Title: Proteins in dog proximal colon mucus (1 to 354 of 3193)

Mucus was scraped from the proximal colon, just beyond the cecum, of research-colony and privately owned dogs after euthanasia. Tissue from the colony dog was kept on ice in buffer during transport before scraping. The collected material includes shed colonocytes as well as the secreted gel.

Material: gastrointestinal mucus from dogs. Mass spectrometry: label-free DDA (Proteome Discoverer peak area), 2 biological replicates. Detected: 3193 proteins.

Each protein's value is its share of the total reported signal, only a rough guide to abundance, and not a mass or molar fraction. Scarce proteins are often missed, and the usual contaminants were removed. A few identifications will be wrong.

1. CA1, Carbonic anhydrase | 3.3%
2. LOC609402, Uncharacterized protein | 2.8%
3. ACTG1, Uncharacterized protein | 2.5%
4. QDPR, Quinoid dihydropteridine reductase | 2.5%
5. AFP, Serum albumin | 2.2%
6. ACTA2, Actin alpha 2, smooth muscle | 2.2%
7. ACTBL2, Actin beta like 2 | 1.5%
8. SULT1C3, Sulfotransferase | 1.5%
9. F1PRB0, IF rod domain-containing protein | 1.2%
10. LOC100855540, Uncharacterized protein | 1.2%
11. LOC100687054, Ig-like domain-containing protein | 1%
12. FABP1, FABP domain-containing protein | 1%
13. CLCA1, Chloride channel accessory 1 | 1%
14. H4C7, Histone H4 | 0.88%
15. A0A5F4BU46, Histone H2B | 0.84%
16. J9P9J6, Uncharacterized protein | 0.79%
17. PPIE, Peptidyl-prolyl cis-trans isomerase E | 0.78%
18. LGALS2, Galectin | 0.76%
19. H2BC13, Histone H2B | 0.75%
20. A0A5F4C4W3, Uncharacterized protein | 0.72%
21. KRT18, IF rod domain-containing protein | 0.71%
22. LDHA, L-lactate dehydrogenase | 0.66%
23. CFL1, Cofilin 1 | 0.65%
24. H9GWA3, Uncharacterized protein | 0.59%
25. GSTP1, Uncharacterized protein | 0.57%
26. F1PK62, Peptidyl-prolyl cis-trans isomerase | 0.54%
27. AGR2, Anterior gradient 2, protein disulphide isomerase family member | 0.54%
28. E2RH46, Uncharacterized protein | 0.54%
29. A0A5F4BYJ5, Uncharacterized protein | 0.51%
30. IGKC, Immunoglobulin kappa constant | 0.49%
31. L7N0F2, Ig-like domain-containing protein | 0.48%
32. A0A5F4BVD1, Uncharacterized protein | 0.48%
33. ATP5F1B, ATP synthase subunit beta | 0.47%
34. LOC478220, Peptidase S1 domain-containing protein | 0.45%
35. PKM, Pyruvate kinase | 0.45%
36. RPS27A, Ubiquitin-like domain-containing protein | 0.44%
37. ATP1A1, Sodium/potassium-transporting ATPase subunit alpha | 0.43%
38. PRDX6, Peroxiredoxin | 0.43%
39. ATP5F1A, ATP synthase subunit alpha | 0.42%
40. LOC476006, Uncharacterized protein | 0.41%
41. J9PAA1, 14_3_3 domain-containing protein | 0.41%
42. ABCF2, Histone H2B | 0.41%
43. HSPA8, Heat shock protein family A (Hsp70) member 8 | 0.41%
44. HSPA2, Heat shock protein family A (Hsp70) member 2 | 0.4%
45. LOC106557476, Tubulin alpha chain | 0.4%
46. ETHE1, ETHE1 persulfide dioxygenase | 0.4%
47. LOC100856515, PKS_ER domain-containing protein | 0.4%
48. SELENBP1, Selenium binding protein 1 | 0.38%
49. IGHM, Immunoglobulin heavy constant mu | 0.38%
50. ALDOA, Fructose-bisphosphate aldolase | 0.38%
51. H2AC18, Histone H2A | 0.37%
52. ZG16, Zymogen granule protein 16 | 0.36%
53. MYL6, Uncharacterized protein | 0.35%
54. ANPEP, Aminopeptidase | 0.34%
55. LOC477441, Glyceraldehyde-3-phosphate dehydrogenase | 0.33%
56. HSPA1L, Heat shock protein family A (Hsp70) member 1 like | 0.33%
57. ATP1A3, Sodium/potassium-transporting ATPase subunit alpha | 0.32%
58. J9P5N8, Gp_dh_N domain-containing protein | 0.32%
59. ANXA2, Annexin | 0.32%
60. CDH17, Cadherin 17 | 0.32%
61. H2AX, Histone H2A | 0.32%
62. MDH2, Malate dehydrogenase | 0.31%
63. H2AZ2, Histone H2A | 0.31%
64. CFL2, Cofilin 2 | 0.31%
65. SQOR, Pyr_redox_2 domain-containing protein | 0.3%
66. KRT20, Keratin 20 | 0.3%
67. APOA1, Apolipoprotein A-I | 0.28%
68. PFN1, Profilin | 0.28%
69. HSPA5, Heat shock protein family A (Hsp70) member 5 | 0.28%
70. HSP90AB1, Heat shock protein 90 alpha family class B member 1 | 0.27%
71. TUBA4A, Tubulin alpha chain | 0.27%
72. A0A5F4C1C4, Uncharacterized protein | 0.27%
73. PIGR, Uncharacterized protein | 0.27%
74. VIL1, Villin 1 | 0.27%
75. A0A5F4CTJ2, L-lactate dehydrogenase | 0.27%
76. J9NWJ5, Thioredoxin | 0.26%
77. HIST2H2AB, Histone H2A | 0.26%
78. JCHAIN, Joining chain of multimeric IgA and IgM | 0.26%
79. PKLR, Pyruvate kinase | 0.25%
80. TUBB4B, Tubulin beta chain | 0.25%
81. F1PLM3, Tubulin alpha chain | 0.24%
82. TAGLN2, Transgelin | 0.24%
83. PRDX1, Peroxiredoxin | 0.24%
84. YWHAE, Tyrosine 3-monooxygenase/tryptophan 5-monooxygenase activation protein epsilon | 0.24%
85. A0A5F4D0Q5, Gp_dh_N domain-containing protein | 0.23%
86. KRT42, IF rod domain-containing protein | 0.23%
87. EZR, FERM domain-containing protein | 0.23%
88. DMBT1, Deleted in malignant brain tumors 1 | 0.23%
89. YWHAB, Tyrosine 3-monooxygenase/tryptophan 5-monooxygenase activation protein beta | 0.23%
90. ATP1A4, Sodium/potassium-transporting ATPase subunit alpha | 0.23%
91. TUBB, Tubulin beta chain | 0.23%
92. TUBB2B, Tubulin beta chain | 0.23%
93. TF, Transferrin | 0.23%
94. F1PX67, H15 domain-containing protein | 0.22%
95. PLS1, Plastin 1 | 0.22%
96. COX4I1, Cytochrome c oxidase subunit 4I1 | 0.22%
97. YWHAQ, 14_3_3 domain-containing protein | 0.22%
98. TUBB4A, Tubulin beta chain | 0.21%
99. A0A5F4D839, Gp_dh_N domain-containing protein | 0.21%
100. TCF25, Transcription factor 25 | 0.21%
101. PDIA3, Protein disulfide-isomerase | 0.21%
102. HSP90B1, Endoplasmin | 0.21%
103. J9NWG3, Histone H2B | 0.2%
104. COX5B, Cytochrome c oxidase subunit 5B | 0.2%
105. GSN, Gelsolin | 0.2%
106. LOC106560188, Gp_dh_N domain-containing protein | 0.2%
107. TUBB6, Tubulin beta chain | 0.2%
108. TTN, Titin | 0.19%, found in 1 of 2
109. SLC25A5, Solute carrier family 25 member 5 | 0.19%
110. SLC25A6, Solute carrier family 25 member 6 | 0.19%
111. YWHAH, Tyrosine 3-monooxygenase/tryptophan 5-monooxygenase activation protein eta | 0.19%
112. HSP90AA1, Heat shock protein 90 alpha family class A member 1 | 0.19%
113. ACTN4, Actinin alpha 4 | 0.18%
114. EPCAM, Epithelial cell adhesion molecule | 0.18%
115. MYH9, Myosin-9 | 0.18%
116. SERPINB1, Serpin family B member 1 | 0.18%
117. J9P7L3, Peroxiredoxin | 0.18%
118. CALM3, Calmodulin | 0.18%
119. VDAC2, Voltage dependent anion channel 2 | 0.18%
120. MUC5B, Mucin 5B, oligomeric mucus/gel-forming | 0.17%
121. MYH14, Myosin heavy chain 14 | 0.17%
122. RAB30, RAB30, member RAS oncogene family | 0.17%
123. RAB43, RAB43, member RAS oncogene family | 0.17%
124. RAB33B, RAB33B, member RAS oncogene family | 0.17%
125. TPI1, Triosephosphate isomerase | 0.17%
126. PAPSS2, 3'-phosphoadenosine 5'-phosphosulfate synthase 2 | 0.16%
127. ACO2, Aconitate hydratase, mitochondrial | 0.16%
128. YWHAG, Tyrosine 3-monooxygenase/tryptophan 5-monooxygenase activation protein gamma | 0.16%
129. G1K268, Uncharacterized protein | 0.16%
130. AOC1, Amine oxidase | 0.16%
131. ARF3, Uncharacterized protein | 0.16%
132. MAOA, Amine oxidase | 0.16%
133. PRSS2, Peptidase S1 domain-containing protein | 0.16%
134. ARHGDIA, Rho GDP dissociation inhibitor alpha | 0.16%
135. MYL12B, Uncharacterized protein | 0.15%
136. BSG, Basigin | 0.15%
137. ATP4A, Sodium/potassium-transporting ATPase subunit alpha | 0.15%
138. PDE5A, Phosphodiesterase | 0.15%
139. MSN, Moesin | 0.15%
140. RDX, Radixin | 0.15%
141. PGAM1, Phosphoglycerate mutase | 0.15%
142. LMNA, Uncharacterized protein | 0.15%
143. P4HB, Protein disulfide-isomerase | 0.14%
144. PGK1, Phosphoglycerate kinase | 0.14%
145. ATP1B1, Sodium/potassium-transporting ATPase subunit beta | 0.14%
146. AVIL, Advillin | 0.14%
147. CKMT1A, Uncharacterized protein | 0.14%
148. MDH1, Malate dehydrogenase | 0.14%
149. CPA3, Carboxypeptidase B | 0.14%
150. ACTN1, Actinin alpha 1 | 0.13%
151. A0A5F4D6N0, IF rod domain-containing protein | 0.13%
152. E2QZT7, 14_3_3 domain-containing protein | 0.13%
153. CPA1, Carboxypeptidase A1 | 0.13%
154. TPM3, Tropomyosin 3 | 0.13%
155. J9P051, GTP_EFTU_D3 domain-containing protein | 0.13%
156. MYL9, Myosin light chain 9 | 0.13%
157. ENO3, Enolase 3 | 0.13%
158. J9P549, Uncharacterized protein | 0.13%
159. PLS3, Plastin 3 | 0.13%
160. UQCRC2, Ubiquinol-cytochrome c reductase core protein 2 | 0.13%
161. MAPKAPK5, MAPK activated protein kinase 5 | 0.13%
162. GSTO1, Glutathione S-transferase omega 1 | 0.13%
163. RAB1A, Ras-related protein Rab-1A | 0.13%
164. FKBP1A, Peptidylprolyl isomerase | 0.12%
165. COX5A, Cytochrome c oxidase subunit 5A, mitochondrial | 0.12%
166. TKT, Transketolase | 0.12%
167. MYH11, Myosin heavy chain 11 | 0.12%
168. CALR, Calreticulin | 0.12%
169. A0A5F4D567, Uncharacterized protein | 0.12%
170. PLEC, Plectin | 0.12%
171. ATP12A, Sodium/potassium-transporting ATPase subunit alpha | 0.12%
172. HADHB, Uncharacterized protein | 0.12%
173. ALDOC, Fructose-bisphosphate aldolase | 0.12%
174. HSPD1, 60 kDa heat shock protein, mitochondrial | 0.12%
175. ATP1B3, Sodium/potassium-transporting ATPase subunit beta | 0.12%
176. LGALS4, Galectin | 0.12%
177. TRAP1, TNF receptor associated protein 1 | 0.12%
178. PRDX2, Peroxiredoxin | 0.12%
179. PEBP1, Phosphatidylethanolamine-binding protein 1 | 0.12%
180. J9NV90, Pyruvate kinase | 0.11%
181. NT5C3A, 5'-nucleotidase | 0.11%
182. A0A5F4DI44, Gp_dh_N domain-containing protein | 0.11%
183. MAOB, Amine oxidase | 0.11%
184. HNRNPA2B1, Heterogeneous nuclear ribonucleoprotein A2/B1 | 0.11%
185. LAP3, Leucine aminopeptidase 3 | 0.11%
186. ADH4, Alcohol dehydrogenase 4 (class II), pi polypeptide | 0.11%
187. RAB10, Ras-related protein Rab-10 | 0.1%
188. CAP1, Adenylyl cyclase-associated protein | 0.1%
189. S100A10, S_100 domain-containing protein | 0.1%
190. ACTN2, Actinin alpha 2 | 0.1%
191. ARF4, ADP ribosylation factor 4 | 0.1%
192. MUC13, Mucin 13, cell surface associated | 0.1%
193. J9NYH5, Uncharacterized protein | 0.1%
194. GPA33, Glycoprotein A33 | 0.1%
195. MEP1A, Meprin A subunit | 0.099%
196. DBI, Acyl-CoA-binding protein | 0.099%
197. TPM1, Tropomyosin 1 | 0.098%
198. LOC608760, UDPGT domain-containing protein | 0.097%
199. CLIC1, Chloride intracellular channel protein | 0.096%
200. MYO1A, Myosin IA | 0.096%
201. HADHA, Hydroxyacyl-CoA dehydrogenase trifunctional multienzyme complex subunit alpha | 0.096%
202. LOC487375, Elongation factor 1-alpha | 0.095%
203. ACADVL, Acyl-CoA dehydrogenase very long chain | 0.095%
204. ALDH1B1, Aldehyde dehydrogenase 1 family member B1 | 0.095%
205. TPM2, Tropomyosin 2 | 0.095%
206. TPM4, Tropomyosin 4 | 0.095%
207. A0A5F4CY61, Uncharacterized protein | 0.094%
208. LRPAP1, LDL receptor related protein associated protein 1 | 0.094%
209. VDAC1, Voltage dependent anion channel 1 | 0.094%
210. CLTC, Clathrin heavy chain | 0.093%
211. ENO2, Enolase 2 | 0.093%
212. CSNK1G1, Peptidyl-prolyl cis-trans isomerase | 0.092%
213. ANXA4, Annexin | 0.092%
214. KLK1, Peptidase S1 domain-containing protein | 0.091%
215. PON2, Serum paraoxonase/arylesterase 2 | 0.091%
216. CLCA4, Chloride channel accessory 4 | 0.091%
217. ARF5, ADP ribosylation factor 5 | 0.09%
218. TSPAN8, Tetraspanin | 0.09%
219. A0A5F4CSF0, Ig-like domain-containing protein | 0.09%
220. CDH1, Cadherin-1 | 0.09%
221. PNP, Purine nucleoside phosphorylase | 0.089%
222. LCP1, Lymphocyte cytosolic protein 1 | 0.088%
223. RAB35, RAB35, member RAS oncogene family | 0.088%
224. ANXA8L1, Annexin | 0.087%
225. A0A5F4CHX9, ELFV_dehydrog domain-containing protein | 0.086%
226. RAB4A, RAB4A, member RAS oncogene family | 0.085%
227. IQGAP1, IQ motif containing GTPase activating protein 1 | 0.083%
228. GFPT1, Glutamine--fructose-6-phosphate transaminase 1 | 0.082%
229. EPPK1, Uncharacterized protein | 0.081%
230. ALPI, Alkaline phosphatase | 0.081%
231. SI, Sucrase-isomaltase | 0.081%
232. DPP4, Dipeptidyl peptidase 4 | 0.081%
233. LOC100856533, PKS_ER domain-containing protein | 0.08%
234. AHNAK, AHNAK nucleoprotein | 0.08%
235. SLC25A3, Uncharacterized protein | 0.08%
236. HSPA9, Stress-70 protein, mitochondrial | 0.079%
237. F1PPD7, Glutamate dehydrogenase | 0.079%
238. ACADM, Acyl-CoA dehydrogenase medium chain | 0.079%
239. CANX, Calnexin | 0.079%
240. J9NZ09, Tr-type G domain-containing protein | 0.079%
241. A0A5F4D3E6, Ig-like domain-containing protein | 0.079%
242. J9NU04, Elongation factor 1-alpha | 0.078%
243. PDIA6, Protein disulfide isomerase family A member 6 | 0.078%
244. LOC475937, Transaldolase | 0.078%
245. UGDH, UDP-glucose 6-dehydrogenase | 0.077%
246. A0A5F4DB33, Uncharacterized protein | 0.077%
247. FLNB, Filamin B | 0.077%
248. HK2, Hexokinase 2 | 0.076%
249. SULT1D1, Sulfotransferase | 0.076%
250. ALDH1A1, Aldedh domain-containing protein | 0.076%
251. LOC479922, Alpha-amylase | 0.075%
252. E2R4C5, Uncharacterized protein | 0.074%
253. UQCRC1, Ubiquinol-cytochrome c reductase core protein 1 | 0.074%
254. FAM162A, Family with sequence similarity 162 member A | 0.074%
255. MPST, Mercaptopyruvate sulfurtransferase | 0.074%
256. VCP, Valosin containing protein | 0.072%
257. EEF2, Eukaryotic translation elongation factor 2 | 0.072%
258. SLC9A3R1, Na(+)/H(+) exchange regulatory cofactor NHE-RF | 0.071%
259. AHCY, Adenosylhomocysteinase | 0.071%
260. GDI1, Rab GDP dissociation inhibitor | 0.071%
261. ADH5, S-(hydroxymethyl)glutathione dehydrogenase | 0.07%
262. RAB14, RAB14, member RAS oncogene family | 0.07%
263. E2RHH8, ATP synthase subunit d, mitochondrial | 0.07%
264. SULT1A1, Sulfotransferase | 0.069%
265. UGT1A6, UDPGT domain-containing protein | 0.069%
266. GPI, Glucose-6-phosphate isomerase | 0.069%
267. A0A5F4BSL9, Uncharacterized protein | 0.068%
268. TUFM, Elongation factor Tu | 0.068%
269. UQCRH, Cytochrome b-c1 complex subunit 6 | 0.067%
270. RPS8, 40S ribosomal protein S8 | 0.067%
271. BPNT1, 3'(2'), 5'-bisphosphate nucleotidase 1 | 0.067%
272. WDR1, WD repeat domain 1 | 0.066%
273. A0A5F4C335, Ig-like domain-containing protein | 0.066%
274. SUCLG2, Succinate--CoA ligase | 0.066%
275. SLC25A4, Solute carrier family 25 member 4 | 0.065%
276. A0A5F4D5V0, Uncharacterized protein | 0.065%
277. GDI2, Rab GDP dissociation inhibitor | 0.065%
278. CAPZB, F-actin-capping protein subunit beta | 0.065%
279. HMGB1, High mobility group protein B1 | 0.065%
280. RAB3D, RAB3D, member RAS oncogene family | 0.064%
281. GC, GC vitamin D binding protein | 0.063%
282. HADH, Hydroxyacyl-CoA dehydrogenase | 0.063%
283. ETFA, Electron transfer flavoprotein subunit alpha | 0.061%
284. ARPC3, Actin-related protein 2/3 complex subunit 3 | 0.061%
285. ARPC4, Actin-related protein 2/3 complex subunit 4 | 0.061%
286. RPSA, 40S ribosomal protein SA | 0.061%
287. A0A5F4CRU2, Ig-like domain-containing protein | 0.06%
288. SLC26A3, Chloride anion exchanger | 0.06%
289. SERPINA1, Serpin family A member 1 | 0.06%
290. RAB3C, RAB3C, member RAS oncogene family | 0.059%
291. RAB8B, RAB8B, member RAS oncogene family | 0.059%
292. LIPF, Lipase | 0.059%, found in 1 of 2
293. A0A5F4C493, Ig-like domain-containing protein | 0.059%
294. DLA88, Ig-like domain-containing protein | 0.058%
295. CTNNA1, Catenin alpha 1 | 0.058%
296. ME2, Malic enzyme | 0.058%
297. HNRNPAB, Heterogeneous nuclear ribonucleoprotein A/B | 0.058%
298. ATP5F1C, ATP synthase subunit gamma | 0.057%
299. A0A5F4CLB9, Ig-like domain-containing protein | 0.057%
300. MYH10, Myosin heavy chain 10 | 0.057%
301. AHCYL2, Adenosylhomocysteinase like 2 | 0.057%
302. ABHD14B, Abhydrolase domain containing 14B | 0.057%
303. UQCR10, Ubiquinol-cytochrome c reductase, complex III subunit X | 0.056%
304. MYO1B, Myosin IB | 0.056%
305. AHSG, Alpha 2-HS glycoprotein | 0.055%
306. AHCYL1, Adenosylhomocysteinase like 1 | 0.055%
307. SERPINC1, Serpin family C member 1 | 0.055%
308. PMM2, Phosphomannomutase | 0.054%
309. HNRNPK, Heterogeneous nuclear ribonucleoprotein K | 0.054%
310. PDIA4, Protein disulfide-isomerase A4 | 0.054%
311. CLTCL1, Clathrin heavy chain | 0.054%
312. EIF4A2, Eukaryotic translation initiation factor 4A2 | 0.053%
313. COQ10B, Coenzyme Q10B | 0.053%
314. CS, Citrate synthase | 0.053%
315. A0A5F4C6Z8, Ribos_L4_asso_C domain-containing protein | 0.052%
316. CNDP2, Carnosine dipeptidase 2 | 0.052%
317. A0A5F4C2K9, Rab GDP dissociation inhibitor | 0.051%
318. SENP3, Uncharacterized protein | 0.051%
319. PGD, 6-phosphogluconate dehydrogenase, decarboxylating | 0.051%
320. CMPK1, UMP-CMP kinase | 0.051%
321. LTA4H, Leukotriene A(4) hydrolase | 0.051%
322. C3, Complement C3 | 0.05%
323. TST, Sulfurtransferase | 0.05%
324. ARPC2, Arp2/3 complex 34 kDa subunit | 0.049%
325. IDH1, Isocitrate dehydrogenase | 0.049%
326. GMDS, GDP-mannose 4,6-dehydratase | 0.049%
327. PRDX3, Peroxiredoxin | 0.048%
328. RAB7A, Ras-related protein Rab-7a | 0.048%
329. MGAM, Maltase-glucoamylase | 0.048%
330. ACTR2, Actin-related protein 2 | 0.047%
331. SLC5A1, Solute carrier family 5 member 1 | 0.047%
332. LOC102151342, ATP synthase subunit d, mitochondrial | 0.047%
333. A0A5F4D296, Uncharacterized protein | 0.047%
334. ACAT1, Acetyl-CoA acetyltransferase 1 | 0.047%
335. FMO2, Dimethylaniline monooxygenase | 0.047%
336. CLDN4, Claudin | 0.047%
337. F1PKU9, COX6C domain-containing protein | 0.046%
338. FH, Fumarate hydratase | 0.046%
339. IQGAP2, IQ motif containing GTPase activating protein 2 | 0.046%
340. IDH2, Isocitrate dehydrogenase | 0.046%
341. LOC106558887, Ribosomal_L23eN domain-containing protein | 0.046%
342. A0A5F4C2R6, Ig-like domain-containing protein | 0.046%
343. TAGLN, Transgelin | 0.046%
344. NEK9, NIMA related kinase 9 | 0.045%
345. TTC38, Tetratricopeptide repeat domain 38 | 0.045%
346. DPEP1, Dipeptidase | 0.045%
347. LOC100686488, Uncharacterized protein | 0.045%
348. ANXA13, Annexin | 0.044%
349. RAB2A, Ras-related protein Rab-2A | 0.044%
350. SORL1, Sortilin related receptor 1 | 0.044%, found in 1 of 2
351. F2Z4N1, Uncharacterized protein | 0.044%
352. RPL27A, Ribosomal_L18e/L15P domain-containing protein | 0.044%
353. NANS, N-acetylneuraminate synthase | 0.044%
354. EEF1G, Uncharacterized protein | 0.044%

Carbonic anhydrase 1 and a sulfotransferase (SULT1C3) rank near the top, both typical of colonic epithelium. Goblet-cell proteins CLCA1 and AGR2 are also prominent, as is ETHE1, a mitochondrial enzyme that detoxifies sulfide made by gut bacteria.